== Homo sapiens TMT1B Thiol S-methyltransferase TMT1B (entries 1 to 178 of 357) ==

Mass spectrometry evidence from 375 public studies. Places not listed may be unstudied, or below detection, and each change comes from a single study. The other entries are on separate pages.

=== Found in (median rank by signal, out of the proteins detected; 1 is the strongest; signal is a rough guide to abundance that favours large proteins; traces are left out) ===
LGG275 astrocytoma cells: no. 130 of 5300 (1 study)
HepaRG cells: no. 160 of 2200 (3 studies, 120 to 320)
NUGC-4 cells: no. 200 of 2300 (1 study)
jejunal enteroids: no. 570 of 6700 (1 study)
primary hepatocytes: no. 520 of 4900 (3 studies, 460 to 550)
liver spheroids: no. 460 of 3700 (2 studies, 320 to 600)
hepatocytes: no. 460 of 3500 (7 studies, 280 to 670)
THP-1 macrophages (Homo sapiens with Vaccinia virus): no. 730 of 7200 (1 study)
MOLM-13 cells: no. 710 of 5800 (3 studies, 520 to 1800)
diffuse intrinsic pontine glioma cells: no. 570 of 3300 (1 study)
hepatocyte spheroids: no. 570 of 3200 (3 studies, 460 to 690)
glioblastoma primary cells: no. 590 of 3200 (1 study)
LS1034 cells: no. 940 of 7900 (1 study)
jejunal enterocytes: no. 860 of 6200 (1 study)
liver: no. 790 of 4700 (20 studies, middle half 550 to 1200)
THP-1 macrophages: no. 870 of 4800 (9 studies, middle half 770 to 1100)
colon goblet cells: no. 1000 of 6800 (1 study)
MKN45 cells: no. 700 of 2400 (1 study)
left atrium: no. 1100 of 5300 (1 study)
OV231 cells: no. 1300 of 7200 (1 study)
ileal surface epithelium: no. 510 of 1100 (1 study)
Huh7 cells (Homo sapiens with MERS coronavirus): no. 1300 of 6900 (1 study)
jejunal mucosa: no. 1300 of 6400 (1 study)
right atrial appendage: no. 1000 of 3900 (1 study)
right atrium: no. 1200 of 5200 (2 studies, 1100 to 1300)
SW1463 cells: no. 1500 of 8600 (1 study)
enteroids: no. 1300 of 6300 (1 study)
differentiated neural progenitor cells: no. 1300 of 5900 (1 study)
intestinal organoid monolayers (Homo sapiens with microbial community): no. 1300 of 6300 (1 study)
ileum: no. 1000 of 3500 (1 study)
THP-1 cells (Homo sapiens with Mycobacterium marinum): no. 970 of 3100 (1 study)
colorectal cancer organoids: no. 1400 of 6200 (3 studies, 960 to 2500)
THP-1 cells: no. 1300 of 5500 (14 studies, middle half 810 to 2000)
UMRC-2 cells: no. 900 of 2400 (1 study)
C3A cells: no. 1100 of 3400 (1 study)
renal proximal tubular epithelial cells (Homo sapiens with BK polyomavirus): no. 1500 of 6400 (1 study)
OCI-AML5 cells: no. 1500 of 5900 (1 study)
colon organoids: no. 1700 of 7500 (1 study)
AsPC-1 cells: no. 1200 of 4000 (3 studies, 1200 to 1300)
Huh7 cells (Homo sapiens with Severe acute respiratory syndrome coronavirus 2): no. 1700 of 7600 (1 study)
SW620 cells: no. 1600 of 6700 (4 studies, 840 to 2100)
kidney cortex: no. 1400 of 4600 (2 studies, 1300 to 1400)
kidney tubulointerstitium: no. 1600 of 6800 (1 study)
BT12 cells: no. 970 of 2400 (1 study)
1411H cells: no. 930 of 2100 (1 study)
OV81.2 cells: no. 1800 of 7200 (1 study)
LS180 cells: no. 2200 of 11000 (1 study)
HPAF-II cells: no. 1300 of 3800 (2 studies, 1000 to 1700)
RH36 cells: no. 1400 of 4300 (1 study)
NUGC cells: no. 1000 of 2200 (1 study)
Caco-2 cells: no. 1500 of 4900 (6 studies, 270 to 2500)
transplanted colon organoids: no. 1500 of 4700 (1 study)
melanoma cells: no. 1900 of 7400 (1 study)
terminal ileum: no. 870 of 1500 (1 study)
THP-1 cells (Homo sapiens with Semliki Forest virus): no. 1600 of 4900 (1 study)
bile duct: no. 1500 of 4600 (1 study)
glioma stem cells: no. 2100 of 8500 (2 studies, 1600 to 2600)
liver metastasis: no. 1900 of 7000 (1 study)
Huh7 cells (Homo sapiens with SARS coronavirus): no. 1900 of 6500 (1 study)
intestinal epithelial cell monolayers: no. 1700 of 5500 (1 study)
kidney: no. 1500 of 3900 (3 studies, 780 to 1700)
microglia: no. 2000 of 7200 (1 study)
Calu-3 cells: no. 2000 of 7400 (2 studies, 1000 to 3100)
Calu-3 cells (Homo sapiens with Severe acute respiratory syndrome coronavirus 2): no. 2100 of 7400 (3 studies, 1400 to 3000)
PEO1 cells: no. 1900 of 6300 (1 study)
3D bone model: no. 1400 of 3300 (1 study)
glioblastoma stem cells: no. 1200 of 2500 (1 study)
Ishikawa cells: no. 2000 of 6800 (1 study)
gastric cancer cell lines: no. 2100 of 7500 (1 study)
patient-derived glioblastoma cells: no. 1600 of 4100 (1 study)
kidney tubules: no. 1800 of 5000 (1 study)
carotid atherosclerotic plaque: no. 1700 of 4400 (1 study)
22Rv1 cells: no. 2000 of 6000 (5 studies, 750 to 4100)
HSMM-C3 cells: no. 1700 of 4100 (1 study)
glioblastoma cells: no. 1800 of 4700 (4 studies, 730 to 5700)
SW480 cells: no. 2200 of 7400 (6 studies, 1100 to 3500)
Hep3B2.1-7 cells: no. 2100 of 6600 (1 study)
ascending colon: no. 1300 of 2300 (1 study)
MKN cells: no. 1300 of 2200 (1 study)
prostate tumor orthograft (Homo sapiens with Mus musculus): no. 1500 of 3000 (1 study)
A673 cells: no. 2100 of 5900 (2 studies, 2100 to 2200)
SK-MEL-147 cells: no. 2500 of 8000 (1 study)
OCI-AML2 cells: no. 2000 of 5200 (2 studies, 1600 to 2400)
U-87 MG cells: no. 2400 of 7400 (3 studies, 1000 to 4200)
Huh7 cells: no. 2500 of 7300 (10 studies, middle half 1600 to 2800)
HCT-15 cells: no. 2200 of 5400 (1 study)
H441 cells: no. 2600 of 7600 (3 studies, 930 to 4700)
pancreas: no. 2400 of 6200 (3 studies, 2300 to 2800)
RKO cells: no. 2600 of 7300 (3 studies, 1800 to 3300)
high-grade glioma: no. 1800 of 3500 (2 studies, 1300 to 2300)
Mono-Mac-6 cells: no. 2400 of 6000 (1 study)
A549-ACE2 cells: no. 2300 of 5700 (1 study)
A549-hACE2 cells (Homo sapiens with Severe acute respiratory syndrome coronavirus 2): no. 2500 of 6700 (1 study)
A549-hACE2 cells: no. 2500 of 6700 (1 study)
colorectal tumor: no. 2800 of 8000 (2 studies, 1100 to 4500)
A-498 cells: no. 2700 of 7400 (1 study)
monocyte-derived macrophages: no. 2400 of 5700 (5 studies, 1100 to 3700)
A549 cells (Homo sapiens with Influenza A virus): no. 2600 of 7100 (4 studies, 2500 to 3000)
A549 cells: no. 2700 of 7200 (19 studies, middle half 2100 to 3100)
colon mucosa: no. 2100 of 4600 (2 studies, 2100 to 2200)
induced hepatocytes: no. 2400 of 5900 (1 study)
A549-ACE2 cells (Homo sapiens with Severe acute respiratory syndrome-related coronavirus): no. 2400 of 5700 (1 study)
thyroid gland: no. 2100 of 4100 (2 studies, 2000 to 2100)
Panc 10.05 cells: no. 2400 of 5500 (1 study)
DLD-1 cells: no. 3100 of 9300 (2 studies, 620 to 5600)
glioblastoma tumor: no. 1800 of 3100 (1 study)
SK-MEL-2 cells: no. 3000 of 8000 (1 study)
pancreatic duct-like organoids: no. 2200 of 4200 (1 study)
ML-2 cells: no. 2600 of 5800 (1 study)
Ramos cells: no. 2800 of 6800 (1 study)
pericytes: no. 2700 of 6500 (1 study)
exocrine pancreas: no. 2800 of 6700 (1 study)
A549-ACE2 cells (Homo sapiens with Severe acute respiratory syndrome coronavirus 2): no. 2600 of 5700 (1 study)
SNU-C5 cells (Homo sapiens with Escherichia coli): no. 3300 of 9100 (1 study)
293T cells (Homo sapiens with Severe acute respiratory syndrome coronavirus 2): no. 3000 of 7600 (1 study)
HT-29 cells: no. 3000 of 7500 (5 studies, 1000 to 4900)
SW48 cells: no. 2000 of 3400 (1 study)
peripheral blood leukemia cells: no. 2600 of 5600 (3 studies, 2600 to 2800)
MM6 cells: no. 2700 of 5900 (1 study)
293T cells: no. 3000 of 7600 (1 study)
HCCLM3 cells: no. 2700 of 5800 (1 study)
AML blasts: no. 2700 of 5800 (2 studies, 2200 to 3200)
MV4-11 cells: no. 3200 of 8100 (2 studies, 2100 to 4300)
colorectal adenoma: no. 2500 of 5200 (2 studies, 1800 to 3300)
SNU-C5 cells: no. 3200 of 8000 (1 study)
HepG2 cells: no. 3100 of 7400 (14 studies, middle half 2400 to 3200)
Caco-2 cells (Homo sapiens with Severe acute respiratory syndrome coronavirus 2): no. 2600 of 5100 (4 studies, 1400 to 3000)
myocardium: no. 2900 of 6000 (1 study)
iPSC-derived macrophages: no. 3500 of 9100 (1 study)
dentate gyrus: no. 2600 of 4900 (1 study)
MCF7 cells: no. 3100 of 7200 (9 studies, middle half 3100 to 3700)
CA1 region of hippocampus: no. 2700 of 5300 (1 study)
OVCAR-3 cells: no. 3500 of 8700 (2 studies, 2100 to 4800)
neutrophils: no. 2000 of 3000 (1 study)
colon: no. 2500 of 4400 (4 studies, 1400 to 3000)
granulosa cells: no. 2800 of 5700 (1 study)
SW480 and SW620 cells: no. 2300 of 3700 (1 study)
heart left ventricle: no. 2800 of 5500 (1 study)
pancreatic stroma: no. 2800 of 5300 (1 study)
A375R cells: no. 2900 of 5600 (1 study)
mobilized peripheral blood CD34+ cells: no. 3500 of 8300 (1 study)
ovarian tumor: no. 3300 of 7300 (3 studies, 2500 to 4100)
hippocampus: no. 2800 of 5300 (1 study)
leukemic stem/progenitor cells: no. 3400 of 7800 (1 study)
intermediate monocytes: no. 2500 of 4100 (1 study)
pancreatic cancer cell lines: no. 2300 of 3500 (1 study)
iPSC-derived astrocytes: no. 3100 of 6000 (2 studies, 3000 to 3200)
patient-derived tumoroids: no. 3300 of 6600 (1 study)
pancreatic tumor: no. 3700 of 8200 (2 studies)
substantia nigra: no. 3000 of 5200 (1 study)
peripheral blood AML blasts: no. 3000 of 5500 (1 study)
pericytes (Homo sapiens with Human immunodeficiency virus 1 with Severe acute respiratory syndrome coronavirus 2): no. 3300 of 6500 (1 study)
lung adenocarcinoma cells: no. 3500 of 7100 (2 studies, 1700 to 5300)
SUM159PT cells: no. 3100 of 5500 (1 study)
PL-21 cells: no. 3200 of 5700 (1 study)
pericytes (Homo sapiens with Severe acute respiratory syndrome coronavirus 2): no. 3400 of 6500 (1 study)
heart: no. 2800 of 4400 (1 study)
iPSC-derived cardioids: no. 2800 of 4600 (1 study)
pancreatic islets: no. 2900 of 4700 (1 study)
HCT116 cells: no. 3600 of 7300 (10 studies, middle half 3600 to 4400)
Capan-2 cells: no. 3000 of 4900 (1 study)
cultured adipocytes: no. 3300 of 6000 (1 study)
U2OS cells: no. 3500 of 6800 (4 studies, 2500 to 5100)
skin tumor: no. 3500 of 6500 (1 study)
SNU-423 cells: no. 3500 of 6600 (1 study)
cultured cancer cells: no. 4000 of 8300 (1 study)
left ventricle: no. 3400 of 6100 (2 studies, 2700 to 4100)
RD cells: no. 3800 of 7700 (2 studies, 1400 to 6300)
exocrine pancreas parenchyma: no. 3400 of 5900 (1 study)
OVCAR-8 cells: no. 3500 of 6300 (2 studies, 3400 to 3700)
AML cells: no. 3300 of 5400 (2 studies, 2800 to 3700)
ovarian carcinoma: no. 3000 of 4400 (1 study)
HEK293T cells: no. 3800 of 7300 (9 studies, middle half 3600 to 4100)
MCF7 and T47D cells: no. 3900 of 7400 (1 study)
GSC456 glioblastoma stem cells: no. 3800 of 7000 (1 study)
hESC-derived organoids: no. 3900 of 7200 (1 study)
myotubes: no. 3200 of 4800 (1 study)
EOL-1 cells: no. 3600 of 5900 (1 study)